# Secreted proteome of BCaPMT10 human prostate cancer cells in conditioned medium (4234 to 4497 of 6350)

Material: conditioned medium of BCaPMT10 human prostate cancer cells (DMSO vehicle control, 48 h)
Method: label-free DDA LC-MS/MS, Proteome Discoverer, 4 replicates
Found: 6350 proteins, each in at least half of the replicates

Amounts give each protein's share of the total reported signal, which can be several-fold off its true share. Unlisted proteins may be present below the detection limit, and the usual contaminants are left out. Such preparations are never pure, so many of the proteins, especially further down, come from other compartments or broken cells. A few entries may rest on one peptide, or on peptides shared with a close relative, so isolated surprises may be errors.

4234. XIAP, E3 ubiquitin-protein ligase XIAP [P98170]  4.7 ppm, usual location: cytoplasm and nucleus
4235. SCO2, Protein SCO2 homolog, mitochondrial [O43819]  4.7 ppm, usual location: mitochondrion
4236. VKORC1, Vitamin K epoxide reductase complex subunit 1 [Q9BQB6]  4.7 ppm, usual location: endoplasmic reticulum
4237. L3HYPDH, Trans-3-hydroxy-L-proline dehydratase [Q96EM0]  4.7 ppm
4238. RAG1, V(D)J recombination-activating protein 1 [P15918]  4.7 ppm, usual location: nucleus
4239. MT-ND1, NADH-ubiquinone oxidoreductase chain 1 [P03886]  4.7 ppm, detected in 3 of 4, usual location: mitochondrion
4240. LEPROTL1, Leptin receptor overlapping transcript-like 1 [O95214]  4.7 ppm, usual location: membrane
4241. ARFGEF1, Brefeldin A-inhibited guanine nucleotide-exchange protein 1 [Q9Y6D6]  4.7 ppm, usual location: cytoplasm and perinuclear region
4242. EXTL1, Exostosin-like 1 [Q92935]  4.7 ppm, usual location: endoplasmic reticulum
4243. EXOSC5, Exosome complex component RRP46 [Q9NQT4]  4.7 ppm, usual location: nucleus and nucleolus
4244. IFI44L, Interferon-induced protein 44-like [Q53G44]  4.7 ppm, usual location: cytoplasm
4245. WWC2, Protein WWC2 [Q6AWC2]  4.7 ppm, usual location: cytoplasm and cytosol
4246. FKBP8, Peptidyl-prolyl cis-trans isomerase FKBP8 [Q14318]  4.7 ppm, usual location: mitochondrion
4247. KIRREL1, Kin of IRRE-like protein 1 [Q96J84]  4.7 ppm, usual location: cell membrane
4248. KEAP1, Kelch-like ECH-associated protein 1 [Q14145]  4.7 ppm, usual location: cytoplasm and nucleus
4249. CCDC86, Coiled-coil domain-containing protein 86 [Q9H6F5]  4.7 ppm, usual location: nucleus and chromosome
4250. GTF2H4, General transcription factor IIH subunit 4 [Q92759]  4.7 ppm, usual location: nucleus
4251. RAB5A, Ras-related protein Rab-5A [P20339]  4.7 ppm, usual location: cell membrane and early endosome membrane
4252. CAMK2B, Calcium/calmodulin-dependent protein kinase type II subunit beta [Q13554]  4.7 ppm, usual location: cytoplasm and cytoskeleton
4253. RAB5B, Ras-related protein Rab-5B [P61020]  4.7 ppm, usual location: cell membrane and early endosome membrane
4254. CHCHD6, MICOS complex subunit MIC25 [Q9BRQ6]  4.7 ppm, usual location: mitochondrion
4255. STK39, STE20/SPS1-related proline-alanine-rich protein kinase [Q9UEW8]  4.6 ppm, usual location: cytoplasm and nucleus
4256. FERMT3, Fermitin family homolog 3 [Q86UX7]  4.6 ppm, usual location: cell projection and podosome
4257. TMEM106B, Transmembrane protein 106B [Q9NUM4]  4.6 ppm, usual location: late endosome membrane and lysosome
4258. ELMO3, Engulfment and cell motility protein 3 [Q96BJ8]  4.6 ppm, usual location: cytoplasm
4259. CD2AP, CD2-associated protein [Q9Y5K6]  4.6 ppm, usual location: cytoplasm and cytoskeleton
4260. ARHGAP17, Rho GTPase-activating protein 17 [Q68EM7]  4.6 ppm, usual location: membrane and cytoplasm
4261. ABI2, Abl interactor 2 [Q9NYB9]  4.6 ppm, usual location: cytoplasm and nucleus
4262. CCNK, Cyclin-K [O75909]  4.6 ppm, usual location: nucleus
4263. B3GNT2, N-acetyllactosaminide beta-1,3-N-acetylglucosaminyltransferase 2 [Q9NY97]  4.6 ppm, usual location: Golgi
4264. METTL25, Probable methyltransferase-like protein 25 [Q8N6Q8]  4.6 ppm
4265. NFKB2, Nuclear factor NF-kappa-B p100 subunit [Q00653]  4.6 ppm, usual location: nucleus and cytoplasm
4266. PHLDB3, Pleckstrin homology-like domain family B member 3 [Q6NSJ2]  4.6 ppm
4267. AFAP1, Actin filament-associated protein 1 [Q8N556]  4.6 ppm, usual location: cytoplasm and cytoskeleton
4268. RAB39B, Ras-related protein Rab-39B [Q96DA2]  4.6 ppm, usual location: cell membrane and cytoplasmic vesicle membrane
4269. PCNT, Pericentrin [O95613]  4.6 ppm, usual location: cytoplasm and cytoskeleton
4270. COG4, Conserved oligomeric Golgi complex subunit 4 [Q9H9E3]  4.6 ppm, usual location: cytoplasm and cytosol
4271. POLD3, DNA polymerase delta subunit 3 [Q15054]  4.6 ppm, usual location: cytoplasm and nucleus
4272. NDUFA7, NADH dehydrogenase [ubiquinone] 1 alpha subcomplex subunit 7 [O95182]  4.6 ppm, detected in 3 of 4, usual location: mitochondrion
4273. COLGALT2, Procollagen galactosyltransferase 2 [Q8IYK4]  4.6 ppm, usual location: endoplasmic reticulum
4274. HAPLN3, Hyaluronan and proteoglycan link protein 3 [Q96S86]  4.6 ppm, usual location: secreted and extracellular space
4275. FKBP5, Peptidyl-prolyl cis-trans isomerase FKBP5 [Q13451]  4.6 ppm, usual location: cytoplasm and nucleus
4276. PREX2, Phosphatidylinositol 3,4,5-trisphosphate-dependent Rac exchanger 2 protein [Q70Z35]  4.6 ppm
4277. EFNA4, Ephrin-A4 [P52798]  4.5 ppm, usual location: cell membrane and secreted
4278. CCDC71L, Coiled-coil domain-containing protein 71L [Q8N9Z2]  4.5 ppm
4279. PPP2CB, Serine/threonine-protein phosphatase 2A catalytic subunit beta isoform [P62714]  4.5 ppm, usual location: cytoplasm and nucleus
4280. GCC1, GRIP and coiled-coil domain-containing protein 1 [Q96CN9]  4.5 ppm, usual location: cytoplasm and Golgi
4281. PARPBP, PCNA-interacting partner [Q9NWS1]  4.5 ppm, usual location: cytoplasm and nucleus
4282. ABRACL, Costars family protein ABRACL [Q9P1F3]  4.5 ppm
4283. TLR7, Toll-like receptor 7 [Q9NYK1]  4.5 ppm, usual location: endoplasmic reticulum and endosome
4284. FOSL1, Fos-related antigen 1 [P15407]  4.5 ppm, usual location: nucleus
4285. NCK1, SH2/SH3 adapter protein NCK1 [P16333]  4.5 ppm, usual location: cytoplasm and endoplasmic reticulum
4286. EXOC2, Exocyst complex component 2 [Q96KP1]  4.5 ppm, usual location: midbody and midbody ring
4287. DZANK1, Double zinc ribbon and ankyrin repeat-containing protein 1 [Q9NVP4]  4.5 ppm, usual location: cytoplasm and cytoskeleton
4288. TOPAZ1, Protein TOPAZ1 [Q8N9V7]  4.5 ppm, usual location: cytoplasm and cytosol
4289. GRID2, Glutamate receptor ionotropic, delta-2 [O43424]  4.5 ppm, detected in 2 of 4, usual location: postsynaptic cell membrane
4290. PTCHD3, Patched domain-containing protein 3 [Q3KNS1]  4.5 ppm, usual location: cell projection and cilium
4291. TRAFD1, TRAF-type zinc finger domain-containing protein 1 [O14545]  4.5 ppm
4292. PIN1, Peptidyl-prolyl cis-trans isomerase NIMA-interacting 1 [Q13526]  4.5 ppm, usual location: nucleus and cytoplasm
4293. PPP2R5E, Serine/threonine-protein phosphatase 2A 56 kDa regulatory subunit epsilon isoform [Q16537]  4.5 ppm, usual location: cytoplasm
4294. TAOK3, Serine/threonine-protein kinase TAO3 [Q9H2K8]  4.5 ppm, usual location: cytoplasm and cell membrane
4295. PIK3CG, Phosphatidylinositol 4,5-bisphosphate 3-kinase catalytic subunit gamma isoform [P48736]  4.5 ppm, usual location: cytoplasm and cell membrane
4296. NKX2-3, Homeobox protein Nkx-2.3 [Q8TAU0]  4.5 ppm, usual location: nucleus
4297. H1-8, Histone H1.8 [Q8IZA3]  4.5 ppm, usual location: cytoplasm and nucleus
4298. ITGAX, Integrin alpha-X [P20702]  4.5 ppm, usual location: membrane
4299. L1RE1, LINE-1 retrotransposable element ORF1 protein [Q9UN81]  4.5 ppm, usual location: nucleus and nucleolus
4300. LRWD1, Leucine-rich repeat and WD repeat-containing protein 1 [Q9UFC0]  4.5 ppm, detected in 3 of 4, usual location: nucleus and chromosome
4301. DOP1B, Protein DOP1B [Q9Y3R5]  4.5 ppm, usual location: early endosome membrane and Golgi
4302. CPZ, Carboxypeptidase Z [Q66K79]  4.5 ppm, usual location: secreted and extracellular space
4303. PEX11B, Peroxisomal membrane protein 11B [O96011]  4.5 ppm, usual location: peroxisome
4304. ABRAXAS2, BRISC complex subunit Abraxas 2 [Q15018]  4.4 ppm, usual location: cytoplasm and nucleus
4305. SNRNP27, U4/U6.U5 small nuclear ribonucleoprotein 27 kDa protein [Q8WVK2]  4.4 ppm, usual location: nucleus
4306. OSCP1, Protein OSCP1 [Q8WVF1]  4.4 ppm, usual location: basal cell membrane
4307. MRPS31, Small ribosomal subunit protein mS31 [Q92665]  4.4 ppm, usual location: mitochondrion
4308. RBM34, RNA-binding protein 34 [P42696]  4.4 ppm, usual location: nucleus and nucleolus
4309. UBXN4, UBX domain-containing protein 4 [Q92575]  4.4 ppm, usual location: endoplasmic reticulum and nucleus
4310. CDC42BPB, Serine/threonine-protein kinase MRCK beta [Q9Y5S2]  4.4 ppm, usual location: cytoplasm and cell membrane
4311. TRIM66, Tripartite motif-containing protein 66 [O15016]  4.4 ppm, detected in 3 of 4, usual location: nucleus
4312. THOC1, THO complex subunit 1 [Q96FV9]  4.4 ppm, usual location: nucleus and nucleoplasm
4313. PRC1, Protein regulator of cytokinesis 1 [O43663]  4.4 ppm, usual location: nucleus and cytoplasm
4314. CBY2, Protein chibby homolog 2 [Q8NA61]  4.4 ppm
4315. FIP1L1, Pre-mRNA 3'-end-processing factor FIP1 [Q6UN15]  4.4 ppm, usual location: nucleus
4316. CFDP1, Craniofacial development protein 1 [Q9UEE9]  4.4 ppm, usual location: chromosome and centromere
4317. C1RL, Complement C1r subcomponent-like protein [Q9NZP8]  4.4 ppm, usual location: secreted
4318. CCDC69, Coiled-coil domain-containing protein 69 [A6NI79]  4.4 ppm, usual location: cytoplasm and cytoskeleton
4319. MIPEP, Mitochondrial intermediate peptidase [Q99797]  4.4 ppm, usual location: mitochondrion
4320. TRIM23, E3 ubiquitin-protein ligase TRIM23 [P36406]  4.4 ppm, usual location: cytoplasm and endomembrane system
4321. VPS28, Vacuolar protein sorting-associated protein 28 homolog [Q9UK41]  4.4 ppm, usual location: cell membrane and late endosome membrane
4322. NRAP, Nebulin-related-anchoring protein [Q86VF7]  4.4 ppm
4323. DXO, Decapping and exoribonuclease protein [O77932]  4.4 ppm, usual location: nucleus
4324. RBMXL1, RNA binding motif protein, X-linked-like-1 [Q96E39]  4.4 ppm, usual location: nucleus
4325. TOX2, TOX high mobility group box family member 2 [Q96NM4]  4.4 ppm, usual location: nucleus
4326. WDR46, WD repeat-containing protein 46 [O15213]  4.4 ppm, usual location: nucleus and nucleolus
4327. CCPG1, Cell cycle progression protein 1 [Q9ULG6]  4.4 ppm, usual location: cytoplasmic granule membrane
4328. MAP7, Ensconsin [Q14244]  4.4 ppm, usual location: cytoplasm and perinuclear region
4329. HIKESHI, Protein Hikeshi [Q53FT3]  4.4 ppm, usual location: cytoplasm and cytosol
4330. CDK3, Cyclin-dependent kinase 3 [Q00526]  4.4 ppm
4331. FOXI2, Forkhead box protein I2 [Q6ZQN5]  4.4 ppm, usual location: nucleus
4332. LAMB4, Laminin subunit beta-4 [A4D0S4]  4.4 ppm, usual location: secreted and extracellular space
4333. CFAP100, Cilia- and flagella-associated protein 100 [Q494V2]  4.4 ppm, usual location: cytoplasm and cytoskeleton
4334. MICAL2, [F-actin]-monooxygenase MICAL2 [O94851]  4.4 ppm, usual location: nucleus and cytoplasm
4335. RAP1GDS1, Rap1 GTPase-GDP dissociation stimulator 1 [P52306]  4.4 ppm, usual location: cytoplasm and cytosol
4336. MGME1, Mitochondrial genome maintenance exonuclease 1 [Q9BQP7]  4.4 ppm, usual location: mitochondrion
4337. TUBGCP4, Gamma-tubulin complex component 4 [Q9UGJ1]  4.4 ppm, detected in 3 of 4, usual location: cytoplasm and cytoskeleton
4338. NUDT19, Acyl-coenzyme A diphosphatase NUDT19 [A8MXV4]  4.3 ppm, usual location: peroxisome
4339. IGFBPL1, Insulin-like growth factor-binding protein-like 1 [Q8WX77]  4.3 ppm, usual location: secreted
4340. ZNF8, Zinc finger protein 8 [P17098]  4.3 ppm, usual location: nucleus
4341. CLDN7, Claudin-7 [O95471]  4.3 ppm, detected in 3 of 4, usual location: cell membrane and basolateral cell membrane
4342. CKS1B, Cyclin-dependent kinases regulatory subunit 1 [P61024]  4.3 ppm
4343. SSH3, Protein phosphatase Slingshot homolog 3 [Q8TE77]  4.3 ppm, usual location: cytoplasm and cytoskeleton
4344. IFT25, Intraflagellar transport protein 25 homolog [Q9Y547]  4.3 ppm, usual location: cell projection and cilium
4345. HSPBP1, Hsp70-binding protein 1 [Q9NZL4]  4.3 ppm
4346. GSE1, Genetic suppressor element 1 [Q14687]  4.3 ppm
4347. LEMD3, Inner nuclear membrane protein Man1 [Q9Y2U8]  4.3 ppm, usual location: nucleus
4348. SLC52A2, Solute carrier family 52, riboflavin transporter, member 2 [Q9HAB3]  4.3 ppm, usual location: cell membrane
4349. TASOR, Protein TASOR [Q9UK61]  4.3 ppm, usual location: nucleus and chromosome
4350. GNL2, Nucleolar GTP-binding protein 2 [Q13823]  4.3 ppm, usual location: nucleus and nucleolus
4351. BRD7, Bromodomain-containing protein 7 [Q9NPI1]  4.3 ppm, usual location: nucleus and chromosome
4352. MRPL22, Large ribosomal subunit protein uL22m [Q9NWU5]  4.3 ppm, detected in 3 of 4, usual location: mitochondrion
4353. CPT1C, Palmitoyl thioesterase CPT1C [Q8TCG5]  4.3 ppm, usual location: cell projection and dendrite
4354. VWA8, von Willebrand factor A domain-containing protein 8 [A3KMH1]  4.3 ppm, usual location: mitochondrion and peroxisome
4355. PCM1, Pericentriolar material 1 protein [Q15154]  4.2 ppm, usual location: cytoplasm and cytoskeleton
4356. MSL2, E3 ubiquitin-protein ligase MSL2 [Q9HCI7]  4.2 ppm, usual location: nucleus and chromosome
4357. CUL1, Cullin-1 [Q13616]  4.2 ppm
4358. SLC25A19, Mitochondrial thiamine pyrophosphate carrier [Q9HC21]  4.2 ppm, detected in 3 of 4, usual location: mitochondrion
4359. NUDT11, Diphosphoinositol polyphosphate phosphohydrolase 3-beta [Q96G61]  4.2 ppm, usual location: cytoplasm
4360. NKX1-2, NK1 transcription factor-related protein 2 [Q9UD57]  4.2 ppm, usual location: nucleus and nucleolus
4361. DCHS2, Protocadherin-23 [Q6V1P9]  4.2 ppm, usual location: membrane
4362. DCTN4, Dynactin subunit 4 [Q9UJW0]  4.2 ppm, usual location: cytoplasm and cytoskeleton
4363. VPS37B, Vacuolar protein sorting-associated protein 37B [Q9H9H4]  4.2 ppm, usual location: late endosome membrane
4364. GINS2, DNA replication complex GINS protein PSF2 [Q9Y248]  4.2 ppm, usual location: nucleus and chromosome
4365. SNX20, Sorting nexin-20 [Q7Z614]  4.2 ppm, usual location: early endosome membrane and cell membrane
4366. ADCY9, Adenylate cyclase type 9 [O60503]  4.2 ppm, usual location: cell membrane
4367. DNAH6, Dynein axonemal heavy chain 6 [Q9C0G6]  4.2 ppm, usual location: cytoplasm and cytoskeleton
4368. CCZ1B, Vacuolar fusion protein CCZ1 homolog B [P86790]  4.2 ppm, usual location: lysosome
4369. EID3, EP300-interacting inhibitor of differentiation 3 [Q8N140]  4.2 ppm, usual location: nucleus and cytoplasm
4370. LRBA, Lipopolysaccharide-responsive and beige-like anchor protein [P50851]  4.2 ppm, usual location: cell membrane and endoplasmic reticulum
4371. UBE2E2, Ubiquitin-conjugating enzyme E2 E2 [Q96LR5]  4.2 ppm
4372. ERC2, ERC protein 2 [O15083]  4.2 ppm, usual location: cytoplasm and synapse
4373. PRDM2, PR domain zinc finger protein 2 [Q13029]  4.2 ppm, usual location: nucleus
4374. NUP35, Nucleoporin NUP35 [Q8NFH5]  4.2 ppm, usual location: nucleus and nuclear pore complex
4375. NCDN, Neurochondrin [Q9UBB6]  4.2 ppm, usual location: cytoplasm and cytosol
4376. REDIC1, Regulator of DNA class I crossover intermediates 1 [Q86WS4]  4.2 ppm, usual location: chromosome
4377. CUBN, Cubilin [O60494]  4.2 ppm, detected in 3 of 4, usual location: apical cell membrane and cell membrane
4378. SDCCAG8, Serologically defined colon cancer antigen 8 [Q86SQ7]  4.2 ppm, detected in 3 of 4, usual location: cytoplasm and cytoskeleton
4379. CDK12, Cyclin-dependent kinase 12 [Q9NYV4]  4.2 ppm, usual location: nucleus
4380. GPATCH8, G patch domain-containing protein 8 [Q9UKJ3]  4.1 ppm
4381. SPRYD4, SPRY domain-containing protein 4 [Q8WW59]  4.1 ppm
4382. GINS3, DNA replication complex GINS protein PSF3 [Q9BRX5]  4.1 ppm, usual location: nucleus and chromosome
4383. MPZL1, Myelin protein zero-like protein 1 [O95297]  4.1 ppm, usual location: membrane
4384. CCDC50, Coiled-coil domain-containing protein 50 [Q8IVM0]  4.1 ppm, usual location: cytoplasm
4385. CSK, Tyrosine-protein kinase CSK [P41240]  4.1 ppm, usual location: cytoplasm and cell membrane
4386. TMEM54, Transmembrane protein 54 [Q969K7]  4.1 ppm, usual location: membrane
4387. RBM15B, Putative RNA-binding protein 15B [Q8NDT2]  4.1 ppm, usual location: nucleus and nucleoplasm
4388. SLC35F6, Solute carrier family 35 member F6 [Q8N357]  4.1 ppm, detected in 3 of 4, usual location: mitochondrion and lysosome
4389. BPTF, Nucleosome-remodeling factor subunit BPTF [Q12830]  4.1 ppm, usual location: cytoplasm and nucleus
4390. CENPV, Centromere protein V [Q7Z7K6]  4.1 ppm, usual location: chromosome and centromere
4391. ATP6V1F, V-type proton ATPase subunit F [Q16864]  4.1 ppm, usual location: cytoplasmic vesicle and secretory vesicle
4392. PLA2G4D, Cytosolic phospholipase A2 delta [Q86XP0]  4.1 ppm, usual location: cytoplasm and cytosol
4393. ECSIT, Evolutionarily conserved signaling intermediate in Toll pathway, mitochondrial [Q9BQ95]  4.1 ppm, usual location: cytoplasm and nucleus
4394. HIBCH, 3-hydroxyisobutyryl-CoA hydrolase, mitochondrial [Q6NVY1]  4.1 ppm, usual location: mitochondrion
4395. CILP2, Cartilage intermediate layer protein 2 [Q8IUL8]  4.1 ppm, usual location: secreted and extracellular space
4396. POM121L1P, Putative POM121-like protein 1 [Q3SYA9]  4.1 ppm, detected in 3 of 4
4397. RABGEF1, Rab5 GDP/GTP exchange factor [Q9UJ41]  4.1 ppm, usual location: cytoplasm and early endosome
4398. FAM9B, Protein FAM9B [Q8IZU0]  4.1 ppm, usual location: nucleus and cytoplasm
4399. RFC1, Replication factor C subunit 1 [P35251]  4.1 ppm, usual location: nucleus
4400. EREG, Proepiregulin [O14944]  4.1 ppm, usual location: secreted and extracellular space
4401. ANO6, Anoctamin-6 [Q4KMQ2]  4.1 ppm, usual location: cell membrane
4402. TSC22D2, TSC22 domain family protein 2 [O75157]  4.1 ppm
4403. ATP13A3, Polyamine-transporting ATPase 13A3 [Q9H7F0]  4.1 ppm, detected in 3 of 4, usual location: recycling endosome membrane and early endosome membrane
4404. MRPL28, Large ribosomal subunit protein bL28m [Q13084]  4.1 ppm, usual location: mitochondrion
4405. BRK1, Protein BRICK1 [Q8WUW1]  4.1 ppm, usual location: cytoplasm and cytoskeleton
4406. DDX25, ATP-dependent RNA helicase DDX25 [Q9UHL0]  4.1 ppm, usual location: cytoplasm and nucleus
4407. HIP1R, Huntingtin-interacting protein 1-related protein [O75146]  4.1 ppm, usual location: cytoplasm and perinuclear region
4408. CPSF3, Cleavage and polyadenylation specificity factor subunit 3 [Q9UKF6]  4.1 ppm, usual location: nucleus
4409. EIF2D, Eukaryotic translation initiation factor 2D [P41214]  4.1 ppm, detected in 3 of 4, usual location: cytoplasm
4410. GMPR2, GMP reductase 2 [Q9P2T1]  4 ppm
4411. EMB, Embigin [Q6PCB8]  4 ppm, usual location: cell membrane and synapse
4412. SEC14L5, SEC14-like protein 5 [O43304]  4 ppm
4413. VAMP3, Vesicle-associated membrane protein 3 [Q15836]  4 ppm, usual location: early endosome membrane and recycling endosome membrane
4414. STAT2, Signal transducer and activator of transcription 2 [P52630]  4 ppm, usual location: cytoplasm and nucleus
4415. SAR1B, Small COPII coat GTPase SAR1B [Q9Y6B6]  4 ppm, usual location: endoplasmic reticulum and Golgi
4416. MARF1, Meiosis regulator and mRNA stability factor 1 [Q9Y4F3]  4 ppm, usual location: peroxisome
4417. GPKOW, G-patch domain and KOW motifs-containing protein [Q92917]  4 ppm, usual location: nucleus
4418. NHSL3, NHS-like protein 3 [Q9P206]  4 ppm
4419. SEC11C, Signal peptidase complex catalytic subunit SEC11C [Q9BY50]  4 ppm, usual location: endoplasmic reticulum
4420. RDH12, Retinol dehydrogenase 12 [Q96NR8]  4 ppm, usual location: endoplasmic reticulum
4421. MTCL2, Microtubule cross-linking factor 2 [O94964]  4 ppm, usual location: cytoplasm and cytoskeleton
4422. GPR39, G-protein coupled receptor 39 [O43194]  4 ppm, usual location: cell membrane
4423. PRORP, Mitochondrial ribonuclease P catalytic subunit [O15091]  4 ppm, usual location: mitochondrion
4424. MAPKAPK5, MAP kinase-activated protein kinase 5 [Q8IW41]  4 ppm, usual location: cytoplasm and nucleus
4425. CERS2, Ceramide synthase 2 [Q96G23]  4 ppm, usual location: endoplasmic reticulum
4426. STX3, Syntaxin-3 [Q13277]  4 ppm, usual location: apical cell membrane and nucleus
4427. GTF2A2, Transcription initiation factor IIA subunit 2 [P52657]  4 ppm, detected in 2 of 4, usual location: nucleus
4428. ADO, 2-aminoethanethiol dioxygenase [Q96SZ5]  4 ppm
4429. SLC34A3, Sodium-dependent phosphate transport protein 2C [Q8N130]  4 ppm, usual location: apical cell membrane
4430. CCNT1, Cyclin-T1 [O60563]  4 ppm, usual location: nucleus
4431. ATRNL1, Attractin-like protein 1 [Q5VV63]  4 ppm, detected in 3 of 4, usual location: membrane
4432. ZDHHC5, Palmitoyltransferase ZDHHC5 [Q9C0B5]  4 ppm, usual location: cell membrane and synapse
4433. DIPK2A, Divergent protein kinase domain 2A [Q8NDZ4]  4 ppm, usual location: cytoplasmic vesicle and copi-coated vesicle
4434. TIPARP, Protein mono-ADP-ribosyltransferase TIPARP [Q7Z3E1]  4 ppm, usual location: nucleus
4435. FOXK2, Forkhead box protein K2 [Q01167]  4 ppm, usual location: nucleus and cytoplasm
4436. COA6, Cytochrome c oxidase assembly factor 6 homolog [Q5JTJ3]  4 ppm, usual location: mitochondrion
4437. HEXIM2, Protein HEXIM2 [Q96MH2]  4 ppm, usual location: nucleus
4438. FASTKD2, FAST kinase domain-containing protein 2, mitochondrial [Q9NYY8]  4 ppm, usual location: mitochondrion
4439. ERCC6L, DNA excision repair protein ERCC-6-like [Q2NKX8]  4 ppm, usual location: chromosome and centromere
4440. WDR73, Integrator complex assembly factor WDR73 [Q6P4I2]  4 ppm, detected in 3 of 4, usual location: cytoplasm and cytoskeleton
4441. ADA, Adenosine deaminase [P00813]  4 ppm, usual location: cell membrane and cell junction
4442. ANKRD62, Ankyrin repeat domain-containing protein 62 [A6NC57]  4 ppm, detected in 3 of 4
4443. DNAJC19, Mitochondrial import inner membrane translocase subunit TIM14 [Q96DA6]  4 ppm, usual location: mitochondrion
4444. RETSAT, All-trans-retinol 13,14-reductase [Q6NUM9]  3.9 ppm, usual location: endoplasmic reticulum
4445. CDC23, Cell division cycle protein 23 homolog [Q9UJX2]  3.9 ppm
4446. SPATA31A1, Spermatogenesis-associated protein 31A1 [Q5TZJ5]  3.9 ppm, detected in 2 of 4, usual location: membrane
4447. SPATA31A3, Spermatogenesis-associated protein 31A3 [Q5VYP0]  3.9 ppm, detected in 2 of 4, usual location: membrane
4448. SPATA31A7, Spermatogenesis-associated protein 31A7 [Q8IWB4]  3.9 ppm, detected in 2 of 4, usual location: membrane
4449. SPATA31A5, Spermatogenesis-associated protein 31A5 [Q5VU36]  3.9 ppm, detected in 2 of 4, usual location: membrane
4450. SPATA31A6, Spermatogenesis-associated protein 31A6 [Q5VVP1]  3.9 ppm, detected in 2 of 4, usual location: membrane
4451. ROBO1, Roundabout homolog 1 [Q9Y6N7]  3.9 ppm, usual location: cell membrane and cell projection
4452. KIF1C, Kinesin-like protein KIF1C [O43896]  3.9 ppm, usual location: cytoplasm and cytoskeleton
4453. NPNT, Nephronectin [Q6UXI9]  3.9 ppm, usual location: secreted and extracellular space
4454. GUCY1A2, Guanylate cyclase soluble subunit alpha-2 [P33402]  3.9 ppm, usual location: cytoplasm
4455. ZCCHC2, Zinc finger CCHC domain-containing protein 2 [Q9C0B9]  3.9 ppm
4456. CMC2, COX assembly mitochondrial protein 2 homolog [Q9NRP2]  3.9 ppm, usual location: mitochondrion
4457. YY2, Transcription factor YY2 [O15391]  3.9 ppm, usual location: nucleus
4458. BCORL1, BCL-6 corepressor-like protein 1 [Q5H9F3]  3.9 ppm, usual location: nucleus
4459. PARS2, Probable proline--tRNA ligase, mitochondrial [Q7L3T8]  3.9 ppm, usual location: mitochondrion
4460. CCDC180, Coiled-coil domain-containing protein 180 [Q9P1Z9]  3.9 ppm
4461. FAM184A, Protein FAM184A [Q8NB25]  3.9 ppm, usual location: cytoplasm and p-body
4462. MRPS30, Large ribosomal subunit protein mL65 [Q9NP92]  3.9 ppm, usual location: mitochondrion
4463. CC2D1B, Coiled-coil and C2 domain-containing protein 1B [Q5T0F9]  3.9 ppm, usual location: nucleus
4464. ADISSP, Adipose-secreted signaling protein [Q9GZN8]  3.9 ppm, usual location: secreted
4465. DHX36, ATP-dependent DNA/RNA helicase DHX36 [Q9H2U1]  3.9 ppm, usual location: nucleus and cytoplasm
4466. RING1, E3 ubiquitin-protein ligase RING1 [Q06587]  3.9 ppm, usual location: nucleus
4467. MRPL27, Large ribosomal subunit protein bL27m [Q9P0M9]  3.9 ppm, usual location: mitochondrion
4468. PPEF1, Serine/threonine-protein phosphatase with EF-hands 1 [O14829]  3.9 ppm, detected in 3 of 4
4469. RBX1, E3 ubiquitin-protein ligase RBX1 [P62877]  3.9 ppm, usual location: cytoplasm and nucleus
4470. DMKN, Dermokine [Q6E0U4]  3.9 ppm, usual location: secreted
4471. EZH2, Histone-lysine N-methyltransferase EZH2 [Q15910]  3.9 ppm, detected in 3 of 4, usual location: nucleus
4472. RLIG1, RNA ligase 1 [Q8N999]  3.9 ppm
4473. C2orf49, Ashwin [Q9BVC5]  3.9 ppm, usual location: nucleus
4474. YTHDC1, YTH domain-containing protein 1 [Q96MU7]  3.9 ppm, usual location: nucleus
4475. PCID2, PCI domain-containing protein 2 [Q5JVF3]  3.9 ppm, usual location: cytoplasm and nucleus
4476. KNTC1, Kinetochore-associated protein 1 [P50748]  3.9 ppm, usual location: cytoplasm and nucleus
4477. LETMD1, LETM1 domain-containing protein 1 [Q6P1Q0]  3.9 ppm, usual location: mitochondrion and nucleus
4478. REV1, DNA repair protein REV1 [Q9UBZ9]  3.9 ppm, usual location: nucleus
4479. H1-1, Histone H1.1 [Q02539]  3.8 ppm, usual location: nucleus and chromosome
4480. STARD9, StAR-related lipid transfer protein 9 [Q9P2P6]  3.8 ppm, detected in 3 of 4, usual location: cytoplasm and cytoskeleton
4481. TFCP2, Alpha-globin transcription factor CP2 [Q12800]  3.8 ppm, usual location: nucleus
4482. MLPH, Melanophilin [Q9BV36]  3.8 ppm, detected in 3 of 4, usual location: cytoplasm
4483. SELENOT, Thioredoxin reductase-like selenoprotein T [P62341]  3.8 ppm, usual location: endoplasmic reticulum
4484. TOMM20, Mitochondrial import receptor subunit TOM20 homolog [Q15388]  3.8 ppm, usual location: mitochondrion
4485. ANKRD28, Serine/threonine-protein phosphatase 6 regulatory ankyrin repeat subunit A [O15084]  3.8 ppm, detected in 3 of 4, usual location: nucleus and nucleoplasm
4486. COL11A2, Collagen alpha-2(XI) chain [P13942]  3.8 ppm, usual location: secreted and extracellular space
4487. FLRT2, Leucine-rich repeat transmembrane protein FLRT2 [O43155]  3.8 ppm, usual location: cell membrane and endoplasmic reticulum
4488. RAC2, Ras-related C3 botulinum toxin substrate 2 [P15153]  3.8 ppm, usual location: cytoplasm
4489. FANCI, Fanconi anemia group I protein [Q9NVI1]  3.8 ppm, usual location: nucleus and cytoplasm
4490. PPP3CC, Serine/threonine-protein phosphatase 2B catalytic subunit gamma isoform [P48454]  3.8 ppm, detected in 3 of 4, usual location: mitochondrion
4491. MRPL33, Large ribosomal subunit protein bL33m [O75394]  3.8 ppm, usual location: mitochondrion
4492. TFAP2B, Transcription factor AP-2-beta [Q92481]  3.8 ppm, usual location: nucleus
4493. SYCP3, Synaptonemal complex protein 3 [Q8IZU3]  3.8 ppm, detected in 3 of 4, usual location: nucleus and chromosome
4494. PCYT2, Ethanolamine-phosphate cytidylyltransferase [Q99447]  3.8 ppm
4495. ALG2, Alpha-1,3/1,6-mannosyltransferase ALG2 [Q9H553]  3.8 ppm, usual location: endoplasmic reticulum
4496. NRIP1, Nuclear receptor-interacting protein 1 [P48552]  3.8 ppm, detected in 3 of 4, usual location: nucleus
4497. MIS12, Protein MIS12 homolog [Q9H081]  3.8 ppm, usual location: chromosome and centromere